# FRMD8, FERM domain-containing protein 8 in Homo sapiens (entries 1 to 176 of 353)

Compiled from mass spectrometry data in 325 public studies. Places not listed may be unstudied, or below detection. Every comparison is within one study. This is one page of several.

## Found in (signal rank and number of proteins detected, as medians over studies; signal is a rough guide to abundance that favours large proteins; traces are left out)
* MD55A3 cells	no. 1600 of 7700 (1 study)
* head and neck squamous cell carcinoma tumor	no. 2100 of 9200 (1 study)
* limbal epithelial stem cells	no. 1500 of 4100 (1 study)
* skin organoid epidermis	no. 2100 of 7100 (1 study)
* urothelial cells (Homo sapiens with BK polyomavirus)	no. 2400 of 7500 (1 study)
* lung endothelial cells	no. 2500 of 8500 (1 study)
* blood outgrowth endothelial cells	no. 2500 of 8300 (1 study)
* THP-1 macrophages	no. 2100 of 5500 (3 studies, 2000 to 3600)
* cardiac endothelial cells	no. 2600 of 8400 (1 study)
* iPSC-derived astrocytes	no. 2400 of 6900 (3 studies, 2100 to 4300)
* KYSE-270 cells	no. 2600 of 8300 (1 study)
* organotypic epidermis	no. 2400 of 6700 (1 study)
* vertebra bone marrow	no. 2200 of 5400 (1 study)
* N/TERT-1 keratinocytes	no. 2500 of 6900 (1 study)
* kidney endothelial cells	no. 2800 of 8500 (1 study)
* LPS141 cells	no. 2500 of 6600 (1 study)
* induced hepatocytes	no. 2400 of 5900 (1 study)
* endothelial colony forming cells	no. 2800 of 8300 (1 study)
* liver endothelial cells	no. 2900 of 8400 (1 study)
* urothelial cells	no. 2700 of 7500 (1 study)
* lentoid bodies	no. 2900 of 8700 (1 study)
* lymphoma cell lines	no. 3000 of 9100 (1 study)
* epidermis of skin equivalent	no. 1900 of 3700 (1 study)
* SCaBER cells	no. 2400 of 5400 (1 study)
* aortic smooth muscle cells	no. 2400 of 5300 (1 study)
* skin tumor	no. 2600 of 6500 (1 study)
* NCI-H292 cells	no. 2600 of 6000 (1 study)
* A375 cells	no. 3100 of 8500 (2 studies, 1100 to 5200)
* mesenchymal stem cells	no. 2900 of 7200 (2 studies, 2500 to 3300)
* synovial fibroblasts	no. 2600 of 6000 (1 study)
* KM12C cells	no. 2800 of 6800 (1 study)
* skeletal muscle myotubes	no. 2000 of 3400 (2 studies, 1900 to 2100)
* umbilical vein endothelial cells	no. 2600 of 5600 (2 studies, 1400 to 3800)
* meibomian gland carcinoma cells	no. 2100 of 3800 (1 study)
* pericytes	no. 2800 of 6500 (1 study)
* cultured adipocytes	no. 2700 of 6000 (1 study)
* lung microvascular endothelial cells	no. 2400 of 4600 (1 study)
* monocyte-derived macrophages	no. 2700 of 5800 (5 studies, 2600 to 3500)
* pelvis bone marrow	no. 2600 of 5500 (1 study)
* Hep3B2.1-7 cells	no. 2900 of 6600 (1 study)
* KGN cells	no. 2300 of 4100 (1 study)
* brain endothelial cells	no. 3300 of 8500 (1 study)
* aortic endothelial cells	no. 3400 of 8600 (1 study)
* endothelial cells	no. 2400 of 4300 (1 study)
* HUVEC-CS cells	no. 2900 of 5900 (1 study)
* pericytes (Homo sapiens with Severe acute respiratory syndrome coronavirus 2)	no. 3000 of 6500 (1 study)
* intestinal epithelial cell monolayers	no. 2800 of 5500 (1 study)
* bronchial epithelial cells	no. 2800 of 5500 (1 study)
* HBEC3-KT cells	no. 2600 of 4600 (1 study)
* PANC-1 cells	no. 3200 of 7200 (2 studies, 2400 to 3900)
* pericytes (Homo sapiens with Human immunodeficiency virus 1 with Severe acute respiratory syndrome coronavirus 2)	no. 3000 of 6500 (1 study)
* Ramos cells	no. 3100 of 6700 (2 studies)
* U2OS cells	no. 3300 of 7500 (8 studies, middle half 3100 to 3700)
* iPSC-derived astrocytes (Homo sapiens with JC polyomavirus)	no. 3300 of 7600 (1 study)
* iPSC-derived cardiomyocytes	no. 3600 of 8600 (2 studies, 3000 to 4100)
* HUVEC	no. 3600 of 8900 (2 studies, 3400 to 3800)
* dermal lymphatic endothelial cells	no. 2600 of 4600 (1 study)
* breast tumor	no. 2600 of 4700 (4 studies, 2000 to 4000)
* glioblastoma	no. 3500 of 8300 (2 studies, 2900 to 4200)
* valve interstitial cells	no. 3400 of 7600 (1 study)
* kidney tubular epithelial cells	no. 3800 of 9200 (1 study)
* iPSC-derived macrophages	no. 3400 of 7200 (2 studies, 3100 to 3600)
* granulosa cells	no. 2900 of 5200 (2 studies, 2500 to 3200)
* HaCaT cells (Homo sapiens with Human alphaherpesvirus 1)	no. 3300 of 6600 (1 study)
* JJN-3 cells	no. 3700 of 8400 (1 study)
* bronchial epithelial cells (Homo sapiens with Severe acute respiratory syndrome-related coronavirus)	no. 3000 of 5400 (1 study)
* renal proximal tubular epithelial cells	no. 3500 of 7500 (1 study)
* renal proximal tubular epithelial cells (Homo sapiens with BK polyomavirus)	no. 3500 of 7500 (1 study)
* lung	no. 4100 of 9800 (2 studies, 3700 to 4400)
* pancreatic islets	no. 2900 of 4700 (1 study)
* left ventricle	no. 3100 of 5500 (2 studies, 2300 to 3900)
* subcutaneous adipose tissue	no. 2600 of 3900 (1 study)
* LX-2 cells	no. 3600 of 7300 (2 studies, 3000 to 4200)
* MM.1S cells	no. 3500 of 6800 (5 studies, 3300 to 5700)
* patient-derived tumoroids	no. 3400 of 6600 (1 study)
* LS1034 cells	no. 3800 of 7900 (1 study)
* dermal fibroblasts	no. 3200 of 5800 (4 studies, 2600 to 3500)
* MCF-7 cells	no. 3800 of 7700 (6 studies, 1400 to 4900)
* bronchial epithelial cells (Homo sapiens with Severe acute respiratory syndrome coronavirus 2)	no. 3100 of 5400 (1 study)
* low-grade serous ovarian carcinoma cell lines	no. 3200 of 5500 (1 study)
* EGI-1 cells	no. 3300 of 5800 (1 study)
* melanoma	no. 3700 of 7300 (1 study)
* microglia	no. 3700 of 7200 (1 study)
* SNU-423 cells	no. 3500 of 6600 (1 study)
* liver sinusoidal endothelial cells	no. 3600 of 6800 (1 study)
* lung tumor	no. 3300 of 5800 (2 studies, 3000 to 3700)
* H1299 cells	no. 3800 of 7500 (2 studies, 2600 to 5000)
* skin fibroblasts	no. 2800 of 4100 (3 studies, 1800 to 4500)
* RPMI 8226 cells	no. 3100 of 4900 (1 study)
* A-498 cells	no. 3800 of 7400 (1 study)
* MDA-MB-468 cells	no. 4200 of 8800 (2 studies, 3900 to 4500)
* LS180 cells	no. 4600 of 11000 (1 study)
* OKF6/TERT1 cells	no. 2900 of 4100 (1 study)
* synovial membrane	no. 3700 of 7000 (1 study)
* OPM-2 cells	no. 4000 of 8100 (1 study)
* foreskin fibroblasts	no. 4200 of 8800 (1 study)
* jejunal enteroids	no. 3700 of 6700 (1 study)
* coronary artery endothelial cells	no. 3100 of 4800 (1 study)
* HT-29 cells	no. 4100 of 8300 (4 studies, 2800 to 5100)
* A549-ACE2 cells	no. 3600 of 6300 (1 study)
* NCI-H929 cells	no. 4200 of 8500 (1 study)
* KM12SM cells	no. 3800 of 6700 (1 study)
* H441 cells	no. 4100 of 7700 (2 studies, 4000 to 4100)
* peripheral blood mononuclear cells	no. 3800 of 6600 (1 study)
* brain microvascular endothelial cells	no. 3700 of 6500 (2 studies, 3300 to 4200)
* MelJuSo cells	no. 3800 of 6700 (1 study)
* A549 cells	no. 4000 of 7500 (13 studies, middle half 3400 to 4400)
* prostate cancer organoids	no. 3900 of 7100 (1 study)
* dermal microvascular endothelial cells	no. 3800 of 6700 (2 studies, 3200 to 4500)
* iPSC-derived midbrain progenitor cells	no. 3800 of 6700 (1 study)
* ovarian tumor	no. 4000 of 7300 (3 studies, 3800 to 4700)
* neutrophils	no. 3300 of 5000 (1 study)
* metastatic pancreatic ductal adenocarcinoma tumor	no. 4000 of 7000 (1 study)
* colorectal tumor	no. 4700 of 10000 (1 study)
* MDA-MB-231 cells	no. 4000 of 7000 (7 studies, 2500 to 4800)
* SUM159PT cells	no. 3500 of 5500 (1 study)
* skin	no. 3400 of 5200 (3 studies, 3000 to 3600)
* MIA PaCa-2 cells	no. 3900 of 6800 (3 studies, 1900 to 5400)
* hESC-derived organoids	no. 4000 of 7200 (1 study)
* intestinal organoid monolayers (Homo sapiens with microbial community)	no. 3800 of 6300 (1 study)
* hepatic stellate cells	no. 3900 of 6400 (1 study)
* PSN1 cells	no. 4600 of 8900 (1 study)
* mesangial cells	no. 4000 of 6800 (1 study)
* HaCaT cells	no. 4400 of 8400 (3 studies, 3400 to 5100)
* SK-N-BE(2) cells	no. 4200 of 7600 (1 study)
* WM239A cells	no. 4100 of 7200 (1 study)
* A549-ACE2 cells (Homo sapiens with Severe acute respiratory syndrome coronavirus 2)	no. 3900 of 6300 (1 study)
* pancreatic stroma	no. 3600 of 5300 (1 study)
* Capan-2 cells	no. 3400 of 4900 (1 study)
* right atrium	no. 3600 of 5200 (2 studies, 3400 to 3700)
* placenta barrier model	no. 4100 of 7000 (1 study)
* pancreas	no. 4000 of 6400 (1 study)
* exocrine pancreas	no. 4100 of 6700 (1 study)
* adrenal gland	no. 4100 of 6900 (2 studies, 3900 to 4400)
* AML cells	no. 4100 of 6600 (1 study)
* RCC4 cells	no. 4000 of 6300 (1 study)
* esophagus	no. 3900 of 5900 (2 studies, 3700 to 4100)
* HMC3 cells	no. 4500 of 8100 (2 studies, 4000 to 5100)
* brain	no. 4000 of 6300 (1 study)
* AsPC-1 cells	no. 4200 of 6700 (1 study)
* SW480 cells	no. 4700 of 8500 (3 studies, 3600 to 4700)
* HCT116 cells	no. 4200 of 6700 (11 studies, middle half 3700 to 4300)
* A549 cells (Homo sapiens with Influenza A virus)	no. 4800 of 8800 (2 studies, 4000 to 5500)
* MEG-01 cells	no. 4400 of 7300 (2 studies, 3600 to 5100)
* embryoid bodies	no. 5000 of 9500 (1 study)
* SU.86.86 cells	no. 4500 of 7900 (1 study)
* SW1463 cells	no. 4700 of 8600 (1 study)
* U251 cells	no. 4100 of 6500 (2 studies, 3500 to 4800)
* proximal tubular epithelial cells	no. 4100 of 6400 (1 study)
* ARPE-19 cells	no. 4700 of 8300 (1 study)
* medulloblastoma	no. 4700 of 8200 (1 study)
* pleura	no. 3800 of 5500 (1 study)
* germinal vesicle oocytes	no. 4000 of 6000 (1 study)
* medulloblastoma tumor	no. 4700 of 8300 (1 study)
* articular chondrocytes	no. 4400 of 7200 (1 study)
* MEL202 R625G-DEG cells	no. 4600 of 7900 (1 study)
* VL-17A cells	no. 4100 of 6100 (1 study)
* SW620 cells	no. 4400 of 7000 (2 studies)
* RC-K8 cells	no. 4700 of 7800 (1 study)
* osteoblasts	no. 4500 of 7100 (1 study)
* NCI-H1568 cells	no. 4500 of 7200 (1 study)
* colon cancer cells	no. 4100 of 6100 (1 study)
* midbrain organoids	no. 4200 of 6300 (1 study)
* kidney	no. 4300 of 6400 (1 study)
* transplanted colon organoids	no. 4400 of 6700 (1 study)
* Huh7 cells	no. 5300 of 9800 (3 studies, 4900 to 6300)
* T47D cells	no. 4400 of 6900 (1 study)
* colon organoids	no. 4600 of 7500 (1 study)
* bone marrow mesenchymal stromal cells	no. 4100 of 5800 (1 study)
* 2-cell embryo	no. 4200 of 6100 (1 study)
* Ishikawa cells	no. 4400 of 6800 (1 study)
* enteroids	no. 4300 of 6300 (1 study)
* thoracic aorta	no. 4500 of 6800 (1 study)
* QBI-293 cells	no. 4500 of 7000 (1 study)
* LM2 cells	no. 4700 of 7400 (1 study)
* jejunal mucosa	no. 4400 of 6400 (1 study)